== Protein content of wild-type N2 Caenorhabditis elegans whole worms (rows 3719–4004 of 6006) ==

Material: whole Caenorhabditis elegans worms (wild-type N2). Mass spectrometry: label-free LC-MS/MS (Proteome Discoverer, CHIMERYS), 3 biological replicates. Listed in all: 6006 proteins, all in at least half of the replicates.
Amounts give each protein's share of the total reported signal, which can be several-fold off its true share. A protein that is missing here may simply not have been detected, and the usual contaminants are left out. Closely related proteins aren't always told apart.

CELE_T05C3.6 (Phospholipase D3): 7.6 ppm; pho-5 (Putative acid phosphatase 5): 7.6 ppm; rle-1 (Regulation of longevity by E3 ubiquitin-protein ligase): 7.6 ppm; ttc-39B (Tetratricopeptide repeat protein ttc-39B): 7.6 ppm; kup-1 (Protein kup-1): 7.6 ppm; CELE_F40F4.7 (N-acetyltransferase domain-containing protein): 7.6 ppm; ubxn-4 (UBX domain-containing protein 4): 7.6 ppm; inx-3 (Innexin-3): 7.6 ppm; sluh-7 (Pre-mRNA-splicing factor SLU7): 7.6 ppm; hex-3 (beta-N-acetylhexosaminidase): 7.6 ppm; trpp-6 (TRansport Protein Particle): 7.6 ppm; chd-3 (Chromodomain-helicase-DNA-binding protein 3 homolog): 7.6 ppm; mex-5 (Zinc finger protein mex-5): 7.5 ppm; clec-65 (C-type LECtin): 7.5 ppm; papl-1 (Purple acid phosphatase): 7.5 ppm; denn-4 (DENN domain type RAB GEF): 7.5 ppm; Y39B6A.34 (COA8 family protein Y39B6A.34, mitochondrial): 7.5 ppm; cpin-1 (Amidohydro-rel domain-containing protein): 7.5 ppm; far-8 (Fatty Acid/Retinol binding protein): 7.5 ppm; evl-18 (Cell division control protein 45 homolog): 7.5 ppm; grsp-1 (Glycine Rich Secreted Protein): 7.5 ppm; CELE_T15B12.1 (Calponin-homology (CH) domain-containing protein): 7.5 ppm; tag-241 (Girdin): 7.5 ppm.
CELE_M106.8 (MARVEL domain-containing protein): 7.4 ppm; ttr-33 (Transthyretin-like protein 33): 7.4 ppm; CELE_T12D8.5 (Secreted protein): 7.4 ppm; met-2 (Histone-lysine N-methyltransferase met-2): 7.4 ppm; allo-1 (Allophagy receptor allo-1): 7.4 ppm; pmr-1 (Calcium-transporting ATPase): 7.4 ppm; CELE_T21C9.6 (Phosphoenolpyruvate synthase): 7.4 ppm; CELE_ZK154.1 (Apple domain-containing protein): 7.4 ppm; C03F11.3 (Uncharacterized protein C03F11.3): 7.4 ppm; bcs-1 (Mitochondrial chaperone BCS1): 7.4 ppm; CELE_Y73B6BL.27 (CS domain-containing protein): 7.4 ppm; coa-7 (Cytochrome c oxidase assembly factor 7 homolog): 7.4 ppm; CELE_ZK185.3 (Glycine N-acyltransferase-like protein): 7.4 ppm; samp-1 (Transmembrane protein 201 homolog): 7.4 ppm; CELE_Y39A3CL.1 (Minor tail protein): 7.4 ppm; lact-4 (Beta-lactamase domain-containing protein): 7.4 ppm; CELE_T04A8.8 (Rad60-SLD domain-containing protein): 7.4 ppm; usp-3 (Ubiquitin carboxyl-terminal hydrolase): 7.4 ppm; ggtb-1 (Probable geranylgeranyl transferase type-2 subunit beta): 7.4 ppm; test-1 (Thyroglobulin type-1 domain-containing protein): 7.4 ppm; pnk-4 (4'-phosphopantetheine phosphatase): 7.3 ppm; prp-40 (WW domain-containing protein ZK1098.1): 7.3 ppm; nhr-10 (Nuclear hormone receptor family member nhr-10): 7.3 ppm.
rars-2 (arginine--tRNA ligase): 7.3 ppm; CELE_ZK1128.7 (SHSP domain-containing protein): 7.3 ppm; wts-1 (Serine/threonine-protein kinase WARTS homolog): 7.3 ppm; ttr-8 (TransThyretin-Related family domain): 7.3 ppm; CELE_K04F10.3 (Endoplasmic reticulum-like protein): 7.3 ppm; igcm-3 (ImmunoGlobulin-like Cell adhesion Molecule family): 7.3 ppm; B0495.5 (Uncharacterized protein B0495.5): 7.3 ppm; CELE_ZK1193.2 (VWFA domain-containing protein): 7.2 ppm; hda-10 (Hist_deacetyl domain-containing protein): 7.2 ppm; CELE_F54E12.2 (Transcription termination factor 2): 7.2 ppm; ldb-1 (LIM interaction domain (LID) domain-containing protein): 7.2 ppm; sec-15 (Exocyst complex component 6): 7.2 ppm; CELE_Y55F3BR.1 (ATP-dependent RNA helicase DDX1): 7.2 ppm; such-1 (Suppressor of spindle checkpoint defect 1): 7.2 ppm; pigs-1 (PhosphatidylInositol Glycan anchor biosynthesis class S): 7.2 ppm; heh-1 (Putative protein heh-1): 7.2 ppm; micu-1 (Calcium uptake protein 1 homolog, mitochondrial): 7.2 ppm; C30F12.5 (AbLIM_anchor domain-containing protein): 7.2 ppm; F25B5.5 (CDK5RAP1-like protein): 7.2 ppm; CELE_T06D8.9 (Store-operated calcium entry-associated regulatory factor): 7.1 ppm; mig-14 (Protein wntless homolog): 7.1 ppm; cpsf-2 (Probable cleavage and polyadenylation specificity factor subunit 2): 7.1 ppm; tap-1 (TGF-beta-activated kinase 1 and MAP3K7-binding protein 1): 7.1 ppm.
T10B10.3 (RUN domain-containing protein): 7.1 ppm; bli-4 (Endoprotease bli-4): 7.1 ppm; CELE_R01H10.7 (Inositol polyphosphate-4-phosphatase): 7.1 ppm; txt-17 (Transcellular chaperone signaling (X)cross tissue): 7.1 ppm; fbxc-52 (F-box C protein): 7.1 ppm; wbp-2 (GRAM domain-containing protein): 7.1 ppm; dpl-1 (Transcription factor dpl-1): 7.1 ppm; sel-13 (Suppressor/Enhancer of Lin-12): 7.1 ppm; C05D11.5 (Putative hydroxypyruvate isomerase): 7.1 ppm; CELE_Y62F5A.9 (Uncharacterized protein): 7.1 ppm; CELE_W10C8.4 (GST C-terminal domain-containing protein): 7.1 ppm; xpc-1 (XPC (Xeroderma Pigmentosum group C) DNA repair gene homolog): 7.1 ppm; CELE_F07A5.2 (Expressed conserved protein): 7.1 ppm; nspg-14 (Nematode Specific Peptide family): 7 ppm; Y73F4A.1 (DOMON domain-containing protein Y73F4A.1): 7 ppm; thn-2 (THaumatiN family): 7 ppm; C48B4.10 (Uncharacterized protein C48B4.10): 7 ppm; frg-1 (Protein FRG1 homolog): 7 ppm; cht-1 (Probable endochitinase): 7 ppm; cpx-1 (Putative complexin-1): 7 ppm; acsd-1 (2-amino-3-carboxymuconate-6-semialdehyde decarboxylase): 7 ppm; cul-5 (Cullin-5): 7 ppm; CELE_T23E7.2 (Aggrecan core protein): 7 ppm.
mbk-1 (Dual specificity tyrosine-phosphorylation-regulated kinase mbk-1): 7 ppm; rba-1 (Probable histone-binding protein rba-1): 7 ppm; klp-15 (Kinesin motor domain-containing protein): 7 ppm; C17H12.2 (Mab-21 domain-containing protein): 7 ppm; cit-1.2 (Cyclin-T1.2): 7 ppm; acl-9 (PlsC domain-containing protein): 7 ppm; rbm-42 (RNA-binding protein 42): 7 ppm; famk-1 (Extracellular serine/threonine protein kinase CeFam20): 7 ppm; ttr-26 (TransThyretin-Related family domain): 6.9 ppm; aap-1 (Phosphoinositide 3-kinase adapter subunit): 6.9 ppm; CELE_Y48E1B.3 (Geranylgeranyl transferase type-1 subunit beta): 6.9 ppm; ent-2 (Equilibrative Nucleoside Transporter): 6.9 ppm; exoc-8 (Exo84_C domain-containing protein): 6.9 ppm; CELE_T04A11.1 (Phenazine biosynthesis-like domain-containing protein): 6.9 ppm; str-176 (MFS domain-containing protein): 6.9 ppm; snf-11 (Transporter): 6.9 ppm; rtcb-1 (RNA-splicing ligase RtcB homolog): 6.9 ppm; tatn-1 (Tyrosine aminotransferase): 6.9 ppm; F44E2.6 (Probable methionine-R-sulfoxide reductase B): 6.9 ppm; parp-2 (Poly [ADP-ribose] polymerase 2): 6.9 ppm; CELE_F54A3.2 (Cytoskeleton-associated protein 5): 6.9 ppm; hlh-30 (Helix-loop-helix protein 30): 6.9 ppm; ugt-21 (UDP-glucuronosyltransferase): 6.9 ppm.
knl-1 (Outer kinetochore KNL1 complex subunit knl-1): 6.9 ppm; exoc-7 (Exocyst complex component 7): 6.9 ppm; F28C1.3 (Protein phosphatase 1 regulatory subunit 37 homolog): 6.9 ppm; CELE_ZC506.1 (alpha-1,2-Mannosidase): 6.9 ppm; CELE_DC2.5 (DeHydrogenases, Short chain): 6.9 ppm; cyk-1 (CYtoKinesis defect): 6.9 ppm; aak-1 (5'-AMP-activated protein kinase catalytic subunit alpha-1): 6.9 ppm; pri-1 (DNA primase small subunit): 6.8 ppm; mfap-1 (Microfibrillar-associated protein 1): 6.8 ppm; gei-13 (Gex-3-interacting protein 13): 6.8 ppm; mdf-2 (HORMA domain-containing protein): 6.8 ppm; CELE_Y49E10.4 (protein disulfide-isomerase): 6.8 ppm; gad-3 (Probable aldehyde oxidase gad-3): 6.8 ppm; unc-94 (Tropomodulin): 6.8 ppm; dpy-27 (Chromosome condensation protein dpy-27): 6.8 ppm; CELE_R03E9.2 (Glyco_hydro_63 domain-containing protein): 6.8 ppm; CELE_F10G8.9 (beta-ketoacyl-[acyl-carrier-protein] synthase I): 6.8 ppm; C25G4.2 (Esterase C25G4.2): 6.8 ppm; htp-3 (HORMA domain-containing protein): 6.8 ppm; rbc-2 (RaBConnectin related): 6.8 ppm; sqv-6 (Xylosyltransferase sqv-6): 6.8 ppm; E02H1.5 (Uncharacterized protein E02H1.5): 6.8 ppm; C46A5.6 (Uncharacterized protein): 6.8 ppm.
C01H6.4 (Flavin-containing monooxygenase): 6.8 ppm; esyt-2 (C2 domain-containing protein): 6.8 ppm; CELE_T23F11.2 (Major sperm protein): 6.8 ppm; CELE_F26E4.4 (DNA-directed RNA polymerase III subunit RPC4): 6.8 ppm; CELE_Y104H12D.2 (Piwi domain-containing protein): 6.7 ppm; ttr-32 (TransThyretin-Related family domain): 6.7 ppm; Y39A1A.21 (ATP synthase subunit C lysine N-methyltransferase): 6.7 ppm; ascc-1 (KH domain-containing protein): 6.7 ppm; ssp-31 (Sperm-specific class P protein 31): 6.7 ppm; CELE_Y38E10A.17 (DUF3945 domain-containing protein): 6.7 ppm; mex-6 (Zinc finger protein mex-6): 6.7 ppm; lgg-2 (Protein lgg-2): 6.7 ppm; ptp-1 (Tyrosine-protein phosphatase 1): 6.7 ppm; nhx-2 (Na(+)/H(+) exchanger protein 2): 6.7 ppm; C08B6.11 (Uncharacterized protein): 6.7 ppm; urm-1 (Ubiquitin-related modifier 1 homolog): 6.7 ppm; simr-1 (Protein simr-1): 6.7 ppm; trpp-8 (Trafficking protein particle complex subunit 8): 6.7 ppm; B0035.13 (Lipase_3 domain-containing protein): 6.6 ppm; rab-33 (Ras-related protein Rab-33): 6.6 ppm; wip-1 (WH2 domain-containing protein): 6.6 ppm; rbmx-2 (RRM domain-containing protein): 6.6 ppm; ceh-38 (One cut domain family member): 6.6 ppm.
ZK1127.5 (Probable RNA 3'-terminal phosphate cyclase-like protein): 6.6 ppm; CELE_F13H8.9 (Aminotran_5 domain-containing protein): 6.6 ppm; ndc-80 (Kinetochore protein ndc-80): 6.6 ppm; CELE_Y67H2A.7 (Peptidase_M3 domain-containing protein): 6.6 ppm; vps-15 (non-specific serine/threonine protein kinase): 6.6 ppm; aat-3 (Amino Acid Transporter): 6.6 ppm; mboa-2 (O-acyltransferase): 6.6 ppm; mdt-4 (Mediator of RNA polymerase II transcription subunit 4): 6.6 ppm; ulp-1 (Sentrin-specific protease): 6.6 ppm; CELE_K12H6.6 (TLC domain-containing protein): 6.6 ppm; CELE_T09F3.2 (Carrier protein (C2)): 6.6 ppm; CELE_F29B9.1 (Protein-lysine N-methyltransferase CELE_F29B9.1): 6.6 ppm; CELE_Y48G9A.9 (Tyrosine-protein phosphatase): 6.5 ppm; aspm-1 (Calponin-homology (CH) domain-containing protein): 6.5 ppm; C25A1.20 (Proteasome assembly chaperone 3): 6.5 ppm; ctsa-4.2 (Carboxypeptidase): 6.5 ppm; CELE_Y53C12A.3 (Protein YIPF3): 6.5 ppm; C50D2.7 (Probable ADP-dependent glucokinase): 6.5 ppm; CELE_F07A11.4 (Ubiquitin carboxyl-terminal hydrolase): 6.5 ppm; acox-1.6 (Acyl-coenzyme A oxidase): 6.5 ppm; cex-1 (Calexcitin-1): 6.5 ppm; phf-10 (PHD finger protein 10): 6.5 ppm; pgap-1 (GPI inositol-deacylase): 6.5 ppm.
CELE_R04D3.3 (Uncharacterized protein): 6.5 ppm; CELE_M18.3 (Asparagine synthetase domain-containing protein): 6.5 ppm; CELE_T07A9.10 (Syntaxin-binding protein 1): 6.5 ppm; snfc-5 (SNF chromatin remodeling Complex component): 6.5 ppm; cox-16 (Cytochrome c oxidase assembly protein COX16 homolog, mitochondrial): 6.5 ppm; CELE_R08F11.1 (Non-lysosomal glucosylceramidase): 6.5 ppm; Y106G6E.4 (Probable 5-formyltetrahydrofolate cyclo-ligase): 6.5 ppm; CELE_Y87G2A.2 (Acyl-CoA thioesterase II): 6.5 ppm; egg-3 (Protein tyrosine phosphatase-like protein egg-3): 6.5 ppm; CELE_R10E4.1 (BTB domain-containing protein): 6.5 ppm; C52B9.4 (Transmembrane protein 87A): 6.5 ppm; ced-5 (CED-5): 6.4 ppm; mtp-18 (Mitochondrial fission process protein 1): 6.4 ppm; dod-23 (Downstream Of DAF-16 (Regulated by DAF-16)): 6.4 ppm; cyn-11 (Peptidyl-prolyl cis-trans isomerase 11): 6.4 ppm; D1044.1 (Uncharacterized kinase-like protein D1044.1): 6.4 ppm; poml-3 (SGL domain-containing protein): 6.4 ppm; meg-2 (Protein meg-2): 6.4 ppm; sth-1 (Novel protein): 6.4 ppm; prpf-4 (Serine/threonine-protein kinase PRP4 homolog): 6.4 ppm; CELE_F35C11.5 (Phospholipase A2): 6.4 ppm; ncap-1 (DUF1681 domain-containing protein): 6.4 ppm; ttbk-7 (Protein kinase domain-containing protein): 6.4 ppm.
cyp-13A2 (Putative cytochrome P450 CYP13A2): 6.4 ppm; hpo-28 (Major sperm protein): 6.4 ppm; CELE_F55G11.2 (CUB_2 domain-containing protein): 6.4 ppm; cyn-10 (Peptidyl-prolyl cis-trans isomerase 10): 6.3 ppm; Y45F10C.4 (UPF0375 protein Y45F10C.4): 6.3 ppm; ndx-7 (Putative nudix hydrolase 7): 6.3 ppm; ept-1 (EthanolaminePhosphoTransferase 1 homolog): 6.3 ppm; CELE_F59E12.1 (Bromo domain-containing protein): 6.3 ppm; nud-2 (Protein nud-2): 6.3 ppm; cisd-3.1 (CDGSH Iron Sulfur Domain protein homolog): 6.2 ppm; cel-1 (mRNA-capping enzyme): 6.2 ppm; let-355 (ATP-dependent RNA helicase DHX37): 6.2 ppm; C09G9.1 (Rhomboid domain-containing protein): 6.2 ppm; metl-9 (MEthylTransferase Like): 6.2 ppm; rbg-2 (Rab3 GTPase-activating protein regulatory subunit): 6.2 ppm; fbf-2 (Fem-3 mRNA-binding factor 2): 6.2 ppm; sqv-1 (UDP-glucuronate decarboxylase): 6.2 ppm; col-179 (Col_cuticle_N domain-containing protein): 6.2 ppm; CELE_Y71H2AM.2 (Phosphatidylinositol-4,5-bisphosphate 4-phosphatase): 6.2 ppm; CELE_T23G11.4 (Hepatocellular carcinoma-associated antigen 59): 6.2 ppm; srgp-1 (Rho-GAP domain-containing protein): 6.2 ppm; CELE_F13G3.10 (HYPK_UBA domain-containing protein): 6.2 ppm; CELE_F36A2.11 (BAR domain-containing protein): 6.2 ppm.
hgap-2 (Heterodimeric GTPase Activating Protein subunit): 6.2 ppm; ric-4 (Synaptosomal-associated protein): 6.2 ppm; mdt-15 (Mediator of RNA polymerase II transcription subunit 15): 6.2 ppm; pfut-1 (GDP-fucose protein O-fucosyltransferase 1): 6.2 ppm; clp-4 (Calpain clp-4): 6.2 ppm; ttr-35 (TransThyretin-Related family domain): 6.2 ppm; fbxa-156 (F-box domain-containing protein): 6.1 ppm; chat-1 (CDC50 family protein chat-1): 6.1 ppm; ooc-5 (Torsin-like protein): 6.1 ppm; mlt-7 (Peroxidase mlt-7): 6.1 ppm; ints-2 (INTegrator complex Subunit homolog): 6.1 ppm; CELE_Y49E10.18 (Lipase_3 domain-containing protein): 6.1 ppm; sqv-5 (Hexosyltransferase): 6.1 ppm; CELE_Y47A7.2 (Venom polypeptide): 6.1 ppm; sumv-2 (Protein sumv-2): 6.1 ppm; CELE_Y11D7A.10 (NADH dehydrogenase [ubiquinone] 1 alpha subcomplex subunit 4): 6.1 ppm; C35A5.3 (MFS domain-containing protein): 6.1 ppm; alkb-8 (Alkylated DNA repair protein alkB homolog 8): 6.1 ppm; sup-17 (Disintegrin and metalloproteinase domain-containing protein 10 homolog): 6.1 ppm; xnp-1 (Transcriptional regulator ATRX homolog): 6.1 ppm; cnnm-2 (Metal transporter cnnm-2): 6.1 ppm; git-1 (Arf-GAP domain-containing protein): 6.1 ppm; CELE_T10F2.5 (Trafficking protein particle complex subunit 2-like protein): 6.1 ppm.
yars-2 (Tyrosine--tRNA ligase): 6 ppm; CELE_Y56A3A.22 (DUF1279 domain-containing protein): 6 ppm; rbbp-5 (Retinoblastoma-binding protein homolog 5): 6 ppm; CELE_Y41E3.7 (Golgi resident protein GCP60): 6 ppm; mrpl-32 (Large ribosomal subunit protein bL32m): 6 ppm; C15H9.4 (Transmembrane and coiled-coil domains protein 2): 6 ppm; C49C8.5 (Fibrinogen C-terminal domain-containing protein): 6 ppm; cept-2 (Choline/EthanolaminePhosphoTransferase): 6 ppm; tftc-1 (Transcription Factor ThreeC subunit (GTF3C homolog)): 6 ppm; CELE_F58F9.3 (Restriction endonuclease): 6 ppm; cdf-1 (Cation diffusion facilitator family protein 1): 6 ppm; nra-1 (Nicotinic receptor-associated protein 1): 6 ppm; CELE_F33G12.3 (Transposase_22 domain-containing protein): 6 ppm; sfxn-2 (Sidoreflexin): 5.9 ppm; CELE_T28D6.3 (Cystatin domain-containing protein): 5.9 ppm; gos-28 (Golgi SNAP receptor complex member 1): 5.9 ppm; C50D2.9 (PKS_AT domain-containing protein): 5.9 ppm; egg-6 (Leucine-rich repeat-containing protein egg-6): 5.9 ppm; CELE_F36A2.3 (Malate dehydrogenase): 5.9 ppm; ctc-1 (Cytochrome c oxidase subunit 1): 5.9 ppm; CELE_T04A11.2 (Phenazine biosynthesis-like domain-containing protein 1): 5.9 ppm; aipr-1 (Aryl hydrocarbon receptor Interacting Protein (AIP) Related): 5.9 ppm; snpn-1 (SNAPIN protein homolog): 5.9 ppm.
CELE_Y71H2AM.6 (DFP domain-containing protein): 5.9 ppm; ints-1 (INTegrator complex Subunit homolog): 5.9 ppm; obr-2 (Oxysterol-binding protein): 5.9 ppm; dnj-1 (DnaJ homolog subfamily B member 1): 5.9 ppm; rig-3 (Neuronal immunoglobulin domain-containing protein rig-3): 5.9 ppm; tmem-189 (Lipid_desat domain-containing protein): 5.8 ppm; CELE_W06A7.2 (Uncharacterized protein): 5.8 ppm; emc-5 (Membrane magnesium transporter): 5.8 ppm; CELE_F54D5.15 (ZM domain-containing protein): 5.8 ppm; pgp-14 (P-glycoprotein 14): 5.8 ppm.